**HEATR5B Uncharacterized protein in Gallus gallus**

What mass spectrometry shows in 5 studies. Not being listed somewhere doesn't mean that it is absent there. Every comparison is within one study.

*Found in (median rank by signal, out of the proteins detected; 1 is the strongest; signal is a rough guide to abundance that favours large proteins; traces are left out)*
• bursa of Fabricius (Gallus gallus with Reticuloendotheliosis virus) [rank 2900 of 5600 (1 study)]
• midbrain [rank 2900 of 5800 (1 study)]
• DT40 cells [rank 2900 of 5100 (2 studies, 2600 to 3200)]
• chondrogenic micromass culture [rank 4000 of 5900 (1 study)]